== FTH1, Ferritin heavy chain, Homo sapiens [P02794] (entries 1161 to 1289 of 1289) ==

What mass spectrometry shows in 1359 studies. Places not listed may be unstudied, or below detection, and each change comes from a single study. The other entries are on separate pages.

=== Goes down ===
- HSV-1 (MOI 1, 5 days) vs mock infection — human iPSC-derived (KOLF2.1J) neurons differentiated for 21 days — 2-fold (n=3)
- triciribine (24 h) vs DMSO (24 h) — human KASUMI-10 acute lymphoblastic leukemia cells — 1.4-fold (n=4)
- differentiation day 1 (24 h) vs proliferating myoblasts (day -1) — immortalized human KM155C25 skeletal muscle satellite cells — 1.3-fold (n=3)
- differentiation day 2 (48 h) vs proliferating myoblasts (day -1) — immortalized human KM155C25 skeletal muscle satellite cells — 1.4-fold (n=3)
- differentiation day 3 (72 h) vs proliferating myoblasts (day -1) — immortalized human KM155C25 skeletal muscle satellite cells — 1.4-fold (n=3)
- differentiation day 4 (96 h) vs proliferating myoblasts (day -1) — immortalized human KM155C25 skeletal muscle satellite cells — 1.4-fold (n=3)
- hepatocellular carcinoma tumor vs adjacent non-tumor tissue — liver tissue from patients with hepatocellular carcinoma — 6.1-fold (n=124)
- large cell neuroendocrine carcinoma vs adenocarcinoma — early-stage non-small cell lung cancer tumours — 1.4-fold (n=10)
- M2a vs M1 polarization, both in 2D culture — human macrophages cultured on type I collagen — 3-fold (n=2)
- stimulation (anti-CD3/CD28, IL-12, IL-18, 18 h) vs IL-2 only — IL-2 expanded human MAIT cells isolated from blood and cultured — 2.2-fold (n=4)
- Melbourne Medium vs conventional DMEM, both in 2D culture — human MCF-7 breast cancer cells — 2.3-fold (n=4)
- Melbourne Medium vs conventional DMEM, both in 2D culture — human MDA-MB-231 breast cancer cells — 35-fold (n=4)
- BMH-21 (18 h) vs untreated — human MDA-MB-231 breast cancer cells — 1.6-fold (n=5)
- TR-57 (150 nM, 48 h) vs DMSO vehicle — human MDA-MB-231 triple-negative breast cancer cells — 3.8-fold (n=11)
- MDA-MB-231 triple-negative breast cancer cells vs non-tumorigenic MCF-10A cells — human MDA-MB-231 breast cancer cells vs human MCF-10A breast epithelial cells — 7.6-fold (n=9)
- wild-type FLI1 overexpression vs empty vector — human MEG-01 megakaryoblastic cells — 1.7-fold (n=4)
- IGF1 supplementation vs none, day 3 of differentiation — primary human myotubes differentiated in culture from skeletal muscle myoblasts in serum-free medium — 2-fold (n=4)
- IGF1 supplementation vs none, day 5 of differentiation — primary human myotubes differentiated in culture from skeletal muscle myoblasts in serum-free medium — 2.2-fold (n=4)
- IGF1 supplementation vs none, day 7 of differentiation — primary human myotubes differentiated in culture from skeletal muscle myoblasts in serum-free medium — 2-fold (n=4)
- IGF1 supplementation vs none, day 8 of differentiation — primary human myotubes differentiated in culture from skeletal muscle myoblasts in serum-free medium — 3.7-fold (n=4); this study has 3 more such comparisons
- 500 nM brequinar (7 days) vs DMSO — human PaTu-8902 pancreatic cancer cells — 1.7-fold (n=3)
- 5 uM brequinar (7 days) vs DMSO — human PaTu-8902 pancreatic cancer cells — 1.5-fold (n=3)
- PC3 prostate cancer cells vs benign RWPE-1 cells, both in MEM — human PC3 prostate cancer cells vs human RWPE-1 benign prostate epithelial cells — 3.1-fold (n=3)
- diclofenac (6 h) vs untreated — primary human hepatocytes in culture — 2.2-fold (n=3)
- signet ring carcinoma cells vs non-cancerous epithelial cells — laser-microdissected cells from formalin-fixed prostate tissue of a patient with signet ring cell carcinoma — 2.3-fold (n=3)
- day 8 vs day 0 of neuronal induction, 2D culture — human ReNcell neural stem cells differentiated into neurons — 1.4-fold (n=2)
- 48 h after enzymatic dissociation vs undissociated monolayer — human induced pluripotent stem cell-derived retinal pigment epithelium monolayers — 1.8-fold (n=3)
- HFrEF with right ventricular dysfunction vs non-failing donor hearts — right ventricular myocardium of human hearts — 1.5-fold (n=10)
- enlarged cells vs contact-inhibited cells, both in palbociclib for 6 days — human RPE1 cells arrested in G1 with palbociclib — 1.5-fold (n=3)
- KSFM vs MEM culture medium in RWPE-1 cells — human RWPE-1 benign prostate epithelial cells — 1.8-fold (n=3)
- rosiglitazone vs DMSO (8 days) — in vitro differentiated human SGBS adipocytes — 1.6-fold (n=3)
- retinoic acid in 10% FBS for 6 days vs undifferentiated — human SH-SY5Y neuroblastoma cells — 1.5-fold (n=3)
- retinoic acid then retinoic acid plus TPA in 10% FBS for 6 days vs undifferentiated — human SH-SY5Y neuroblastoma cells — 2.1-fold (n=3)
- retinoic acid in 3% FBS for 6 days vs undifferentiated — human SH-SY5Y neuroblastoma cells — 2-fold (n=3)
- retinoic acid then retinoic acid plus TPA in 3% FBS for 6 days vs undifferentiated — human SH-SY5Y neuroblastoma cells — 2.2-fold (n=3)
- periprosthetic joint infection vs non-infectious arthroplasty failure — sonicate fluid from arthroplasty components removed at revision surgery from people — 1.8-fold (n=24)
- primary ciliary dyskinesia vs cystic fibrosis before therapy — sputum of adults and adolescents — 2.1-fold (n=29)
- ELX/TEZ/IVA treatment vs baseline before treatment — sputum of people with cystic fibrosis — 2.2-fold (n=23)
- 4 days vs 0 min of differentiation — human pluripotent stem cells differentiating into cerebral organoids — 1.4-fold (n=4)
- FB23-2 (8 µM, 24 h) vs DMSO — patient-derived SU-DIPGXIII diffuse midline glioma cells — quantified only in DMSO control (n=3)
- MZ1-resistant vs parental — human SUM159 breast cancer cells — 2.1-fold (n=4)
- GPX1 shRNA knockdown vs non-targeting control shRNA — human T-5H-FC#1 myxoid liposarcoma model cells transduced with lentiviral shRNA, grown as adherent monolayer cultures — 1.7-fold (n=3)
- Sertoli cell only syndrome vs obstructive azoospermia with normal spermatogenesis — formalin-fixed paraffin-embedded testis biopsies from men with azoospermia — 1.6-fold (n=9)
- MVA infection (12 h) vs mock-infected (12 h) — PMA-differentiated human THP-1 macrophages — 1.5-fold (n=2)
- MVA infection with cytosine arabinoside (12 h) vs mock-infected (12 h) — PMA-differentiated human THP-1 macrophages — 1.4-fold (n=2)
- 2% DMSO vs N2B27 medium without DMSO — human naive pluripotent stem cells differentiated in 2D culture toward trophectoderm — 1.6-fold
- recipients 4 weeks after transplantation vs donors before transplantation — urine of people in living kidney transplantation — 1.8-fold (n=23)
- 1 nM R1881 for 28 h vs DMSO — human VCaP prostate cancer cells after 2 days in hormone-deprived medium — 1.5-fold (n=3)
- reconditioning with whole blood vs decellularized — tissue-engineered human veins — 1.7-fold (n=15)

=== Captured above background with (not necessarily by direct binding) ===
- extracellular vesicles vs conditioned medium — extracellular vesicles from primary human adipose-derived stem/stromal cells cultured in serum-free medium vs conditioned medium of primary human adipose-derived stem/stromal cells cultured in serum-free medium — quantified only in ASC vesicles (n=3)
- N-terminally tagged ATG13 pull-down vs HA-miniTURBO-GFP — anti-HA affinity purifications from human cells stably expressing HA-tagged constructs — 2.9-fold (n=3)
- C-terminally tagged ATG13 pull-down vs HA-miniTURBO-GFP — anti-HA affinity purifications from human cells stably expressing HA-tagged constructs — 2.9-fold (n=3)
- extracellular vesicles vs conditioned medium — extracellular vesicles from primary human dermal fibroblasts cultured in serum-free medium vs conditioned medium of primary human dermal fibroblasts cultured in serum-free medium — quantified only in DF vesicles (n=3)
- ADAR1 p150 EAA mutant bait vs GFP control bait, no interferon — tagged-bait pull-downs from human Flp-In T-REx 293 cells — 4.4-fold (n=3)
- anti-pS65-Ub IP vs IgG isotype control IP — anti-ubiquitin-pS65 and control IgG immunoprecipitates from frontal cortex of Alzheimer's disease patients — 4.2-fold (n=5)
- CD47 pull-down vs control vector — anti-HA pull-downs from human glioblastoma cells — 2.2-fold (n=3)
- HA lysosome IP vs FLAG control IP, both DMSO-treated — lysosome immunoprecipitates (LysoIP, HA-tagged) from patient-derived glioblastoma stem-like cells vs FLAG-tag control immunoprecipitates from patient-derived glioblastoma stem-like cells — 7-fold (n=4)
- HA lysosome IP vs FLAG control IP, both mepazine-treated — lysosome immunoprecipitates (LysoIP, HA-tagged) from patient-derived glioblastoma stem-like cells vs FLAG-tag control immunoprecipitates from patient-derived glioblastoma stem-like cells — 12-fold (n=4)
- hydroxylamine-treated (S-palmitoylated protein enrichment) vs no hydroxylamine control — acyl-biotin exchange streptavidin pull-downs from human HEK293 cells — 18-fold (n=4)
- H1.2 pull-down vs empty beads — Strep-Tactin pull-downs from human HEK293T cell lysate — 25-fold (n=3)
- HA-FBXO31(ΔF-box, D334N) pull-down vs no-bait control, untreated cells — anti-HA pull-downs from FBXO31-knockout human HEK293T cells expressing HA-FBXO31(ΔF-box, D334N) vs FBXO31-knockout human HEK293T cells without HA-tagged bait, anti-HA pull-downs — quantified only in D334N IP (n=3)
- His-VHHp62 pull-down vs beads without VHHp62 — anti-His magnetic bead pull-downs from lysates of human Huh7 cells — 67-fold (n=3)
- 3D spheroids (tumor-initiating cell enriched) vs 2D culture — human L3.6pl pancreatic cancer cells — 2.3-fold (n=2)
- 3D spheroids (tumor-initiating cell enriched) vs 2D culture — human L3.6sl pancreatic cancer cells — 2-fold (n=2)
- FLAG-CT45 pull-down vs FLAG alone — anti-FLAG pull-downs from human OVCAR5 cells — 4.1-fold (n=3)
- APEX2-LC3B pull-down vs APEX2 alone — streptavidin pull-downs from VPS37A knockout human U-2 OS cells expressing FLAG-APEX2, starved for 90 min — quantified only in APEX2-LC3B (n=3)
- surface-biotinylated capture vs control capture, normoxia — streptavidin pull-downs from human U87MG glioma cells — quantified only in Surface normoxia (n=3)
- endocytosed biotinylated capture vs control capture, normoxia — streptavidin pull-downs from human U87MG glioma cells — quantified only in Endocytosed normoxia (n=3)
- endocytosed biotinylated capture vs control capture, hypoxia — streptavidin pull-downs from human U87MG glioma cells — 4.1-fold (n=3)

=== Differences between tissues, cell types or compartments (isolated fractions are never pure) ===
- late vs early endosomes, infected without amphotericin B — Homo sapiens A549 cells — 4.3-fold higher (n=3)
- primary adipocytes vs stromal vascular fraction — Homo sapiens — 2.8-fold higher (n=7)
- anion exchange early peak vs protein extract — guanidine-HCl extracts of thoracic aortic aneurysm tissue from patients — 6.5-fold higher (n=3)
- anion exchange late peak vs early peak — guanidine-HCl extracts of thoracic aortic aneurysm tissue from patients — 4.6-fold lower (n=3)
- heparin cation exchange peak vs protein extract — guanidine-HCl extracts of thoracic aortic aneurysm tissue from patients — 18-fold lower (n=4)
- density fraction 4 (endo-lysosomal-enriched EVs) vs fraction 1 (plasma membrane-enriched EVs) — extracellular vesicles isolated by density gradient from postmortem brain tissue of individuals with Alzheimer's disease — 3.3-fold lower (n=8)
- density fraction 7 (mitochondria-enriched EVs) vs fraction 4 (endo-lysosomal-enriched EVs) — extracellular vesicles isolated by density gradient from postmortem brain tissue of individuals with Alzheimer's disease — 1.5-fold lower (n=8)
- density fraction 8 vs fraction 1 — extracellular vesicles isolated by density gradient from postmortem brain tissue of individuals with Alzheimer's disease — 4.3-fold lower (n=5)
- immune-enriched vs tumor-enriched cellular neighborhood — archival FFPE triple-negative breast cancer tissue, laser-microdissected cellular neighborhoods — 8-fold higher (n=4)
- CAF secretome vs colorectal cancer cell secretome — Homo sapiens culture medium — 1.7-fold lower (n=9)
- nucleus vs cytosol, resting cells — Homo sapiens CD4+ T cells — 5-fold lower (n=3)
- membrane/organelle fraction vs cytosol, resting cells — Homo sapiens CD4+ T cells — 3.1-fold lower (n=3)
- CD8+ T cells vs B cells — Homo sapiens — 3.3-fold lower (n=4)
- isolated cerebral vessels vs bulk cortical tissue — cortical brain tissue of healthy adult humans — 6.8-fold lower (n=4)
- extracellular vesicles vs input CSF — Homo sapiens cerebrospinal fluid — 120-fold higher (n=2, technical repeats)
- supermeres vs extracellular vesicle pellet, 3D culture — conditioned medium of human DiFi colorectal cancer cells — 31-fold lower (n=3)
- heavy EVs vs small EVs — conditioned medium of human DiFi colorectal cancer cells grown in a 3D hollow-fiber bioreactor — 8.2-fold higher (n=4)
- non-vesicular fraction vs small EVs — conditioned medium of human DiFi colorectal cancer cells grown in a 3D hollow-fiber bioreactor — 80-fold higher (n=4)
- foreskin fibroblasts vs H9 embryonic stem cells — Homo sapiens — 2.4-fold lower (n=3)
- foreskin fibroblasts vs HS980 embryonic stem cells — Homo sapiens — 1.7-fold lower (n=3)
- tumor cell regions vs cancer-associated fibroblast regions — Homo sapiens — 4.2-fold lower (n=3)
- red HAVOC partition vs bulk section — FFPE IDH-wild-type glioblastoma tissue sections — 2.1-fold lower (n=3)
- yellow vs red HAVOC partition — FFPE IDH-wild-type glioblastoma tissue sections — 2.2-fold higher (n=3)
- nuclear fraction vs cytoplasmic fraction — Homo sapiens HEK293F cells — 5.8-fold lower (n=4)
- microsomes vs cell lysate — human HEK293T cells expressing cleavable epitope-tagged REEP5 — 3.8-fold higher (n=3)
- microsomes vs cell lysate — human HEK293T cells expressing cleavable epitope-tagged SEC61b — 2.2-fold higher (n=3)
- hepatic stellate cells vs hepatocytes — Homo sapiens — 2-fold higher (n=3)
- HepG2 cells vs PH5CH hepatocytes — Homo sapiens — 2-fold lower (n=3)
- HT-29 cells vs iPSCs — Homo sapiens — 3.4-fold lower (n=3)
- hiPS cells vs HEK293 cells, both carrying inducible KRAB-dCas9 — Homo sapiens — 4-fold higher (n=3)
- KURAMOCHI vs CAOV3 cells — Homo sapiens — 7.3-fold lower (n=6)
- CD44-negative GLAST-negative oligodendrocyte-like cells vs CD44-positive GLAST-positive astrocyte-like cells — sorted cells of the IDH1-mutant astrocytoma-derived line LGG275 after growth factor withdrawal — 2.6-fold lower (n=3)
- low-density vs normal-density neutrophils, both from G-CSF-treated donors — Homo sapiens — 31-fold lower (n=6)
- nucleus vs whole cell input — human neural stem cells — 2.1-fold lower (n=4)
- nucleus vs cytosol — human neural stem cells — 2-fold lower (n=4)
- hSYN1::dTomato+ neurons vs SOX2::EGFP+ progenitors at day 40 — Homo sapiens — 1.3-fold higher (n=3)
- hSYN1::dTomato+ neurons vs SOX2::EGFP+ progenitors at day 90 — Homo sapiens — 1.3-fold higher (n=3)
- hSYN1::dTomato+ neurons vs SOX2::EGFP+ progenitors at day 120 — Homo sapiens — 1.4-fold higher (n=3)
- ductal organoids vs exocrine tissue — Homo sapiens — 4.6-fold lower (n=2)
- stroma vs tumor epithelium — Homo sapiens — 3.4-fold higher (n=15)
- RKO cells vs iPSCs — Homo sapiens — 3.6-fold lower (n=3)
- skull vs pelvis — Homo sapiens — 2.8-fold lower (n=15)
- fibroblast-like synoviocytes vs mesenchymal stromal cells — Homo sapiens — 1.9-fold higher (n=5)
- whole adipose tissue vs stromal vascular fraction — Homo sapiens — 3-fold higher (n=7)
- white matter vs cortex in control brain — laser-microdissected formalin-fixed post-mortem human brain tissue — 4-fold higher (n=3)

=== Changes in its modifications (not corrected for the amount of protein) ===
- K147 ubiquitylation (GlyGly on lysine) (P02794): atrial fibrillation vs sinus rhythm — left atrial appendage tissue of patients undergoing cardiac valve surgery — 1.7-fold lower (n=3)
- S179 phosphorylation (P02794): CT45 siRNA vs control siRNA, untreated — human 59M ovarian cancer cells — 1.9-fold lower (n=4)
- S179 phosphorylation (P02794): CT45 siRNA vs control siRNA, carboplatin — human 59M ovarian cancer cells — 2.7-fold lower (n=4)
- S179 phosphorylation (P02794): advanced heart failure vs non-failing control — left ventricle myocardium of adult humans — 2.3-fold lower (n=8)
- S179 phosphorylation (P02794): monkeypox virus infection (12 h) vs mock — human foreskin fibroblast HFF-1 cells — 4.1-fold higher (n=5)
- S179 phosphorylation (P02794): calcium ionophore-derived EVs (30 min) vs PBS — human HMEC-1 microvascular endothelial cells — 3.1-fold lower (n=3)
- S179 phosphorylation (P02794): USP7 inhibitor (4 h) vs untreated — human retinal pigment epithelial cells — 1.4-fold lower (n=2)
- S179 phosphorylation (P02794): okadaic acid vs untreated — human retinal pigment epithelial cells — 1.4-fold lower (n=3)
- S179 phosphorylation (P02794): 1 day vs 0 min of differentiation — human pluripotent stem cells differentiating into cerebral organoids — 1.4-fold lower (n=4)
- S179 phosphorylation (P02794): 4 days vs 0 min of differentiation — human pluripotent stem cells differentiating into cerebral organoids — 1.5-fold lower (n=4)
- S179 phosphorylation (P02794): MRTX1257 (72 h) vs DMSO — human SW837 colorectal cancer cells — 2.7-fold lower (n=4)
- S183 phosphorylation (P02794): MRTX1257 (24 h) vs DMSO — human MIA PaCa-2 pancreatic cancer cells — 1.4-fold higher (n=4)
- S183 phosphorylation (P02794): cisplatin for 24 h vs untreated, V5-CT45 cells — human OVCAR5 ovarian cancer cells — 1.8-fold higher (n=4)
- S183 phosphorylation (P02794): 1 day vs 0 min of differentiation — human pluripotent stem cells differentiating into cerebral organoids — 1.6-fold lower (n=4)
- S183 phosphorylation (P02794): 4 days vs 0 min of differentiation — human pluripotent stem cells differentiating into cerebral organoids — 1.6-fold lower (n=4)